Title: PG 36:3

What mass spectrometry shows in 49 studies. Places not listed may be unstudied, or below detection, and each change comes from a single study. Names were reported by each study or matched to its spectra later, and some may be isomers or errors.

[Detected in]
- liver (Mus musculus) — 6 studies
- blood plasma (Homo sapiens) — 3 studies
- retina (Mus musculus) — 3 studies
- sciatic nerve (Mus musculus) — 3 studies
- Huh-7 Lok cells (Homo sapiens) — 2 studies
- kidney (Mus musculus) — 2 studies
- skeletal muscle (Mus musculus) — 2 studies
- heart (Mus musculus) — 2 studies
- eggs (Aedes albopictus) — 1 study
- leaf (Arabidopsis thaliana) — 1 study
- root (Arabidopsis thaliana) — 1 study
- head (Drosophila melanogaster) — 1 study
- MDA-MB-468 cells (Homo sapiens) — 1 study
- white adipose tissue (Homo sapiens) — 1 study
- Huh7 cells (Homo sapiens) — 1 study
- blood serum (Homo sapiens) — 1 study
- subcutaneous adipose tissue (Homo sapiens) — 1 study
- GSC 8-11 cells (Homo sapiens) — 1 study
- pancreatic cyst fluid (Homo sapiens) — 1 study
- skeletal muscle (Homo sapiens) — 1 study
- muscle (Homo sapiens) — 1 study
- BT-549 cells (Homo sapiens) — 1 study
- prostate (Homo sapiens) — 1 study
- hepatocytes (Homo sapiens) — 1 study
- umbilical cord blood plasma (Homo sapiens) — 1 study
- cord blood plasma (Homo sapiens) — 1 study
- brain organoids (Homo sapiens) — 1 study
- Hep3B cells (Homo sapiens) — 1 study
- blood plasma (Mus musculus) — 1 study
- dorsal root ganglion (Mus musculus) — 1 study
- epididymal adipose tissue (Mus musculus) — 1 study
- cerebral cortex (Mus musculus) — 1 study
- RAW264.7 cells (Mus musculus) — 1 study
- entorhinal cortex (Mus musculus) — 1 study
- primary visual cortex (Mus musculus) — 1 study
- cortical neurons (Mus musculus) — 1 study
- CH12 cells (Mus musculus) — 1 study
- Neuro2A cells (Mus musculus) — 1 study
- distal colon (Rattus norvegicus) — 1 study
- colon (Rattus norvegicus) — 1 study
- intestinal neoplasm (Rattus norvegicus) — 1 study
- cultured cells (Sinorhizobium meliloti) — 1 study
- cultured cells (Streptococcus pyogenes) — 1 study

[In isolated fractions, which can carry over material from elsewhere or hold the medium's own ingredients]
- corpus luteum, lipid droplets (Bos taurus) — 1 study
- RAW264.7 cells, dense microsomes (Mus musculus) — 1 study
- RAW264.7 cells, mitochondria (Mus musculus) — 1 study
- RAW264.7 cells, nucleus (Mus musculus) — 1 study
- RAW264.7 cells, plasma membrane (Mus musculus) — 1 study
- skeletal muscle, mitochondria (Mus musculus) — 1 study
- gastrocnemius muscle, mitochondria (Rattus norvegicus) — 1 study

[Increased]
- cerebral cortex of male C57BL/6J mice; aged (112 weeks) vs young (8 weeks): 1.5× (n=5)
- heart of 75-day-old mice; high fat diet vs control diet, in wild-type mice: 1.5× (n=8)
- heart of 75-day-old mice; CHCHD10 S55L mutant vs wild type, both on control diet: 8.1× (n=8)
- liver of male C57BL/6J mice; aged (112 weeks) vs young (8 weeks): 1.5× (n=5)
- thioglycollate-elicited peritoneal macrophages of male mice; Ldlr knockout vs wild type, both on high cholesterol/high fat diet: 1.5× (n=9)
- tibialis anterior muscle of mice; mdx/mTR vs wild type: 2.2× (n=6)
- left supraspinatus muscle of rats; 30 days after rotator cuff tear vs before tear: 2.2× (n=5)

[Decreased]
- distal colon of rats; fish oil vs no fish oil, with tumor: 1.7× (n=3)
- heart of 75-day-old mice; high fat diet vs control diet, in CHCHD10 S55L heterozygous mice: 1.5× (n=8)
- liver of adult male C57BL/6JRcc mice; high-fat diet vs control diet after lactation, control diet from mother and during lactation: 2.7× (n=3)
- liver of adult male C57BL/6 mice; high-fat diet for offspring vs control diet, mothers on control diet: 2.1× (n=5)
- human MDA-MB-468 breast cancer cells; 370 µM homocysteine for 24 h vs 100 µM methionine at 0 h: 1.6× (n=4)
- human MDA-MB-468 breast cancer cells; 370 µM homocysteine for 48 h vs 100 µM methionine at 0 h: 1.9× (n=4)
- sciatic nerve of mice; db/db diabetic vs db/m control: 1.9× (n=10)

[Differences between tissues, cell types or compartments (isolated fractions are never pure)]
- Homo sapiens; cord blood vs first trimester maternal plasma: 2.8× lower (n=44)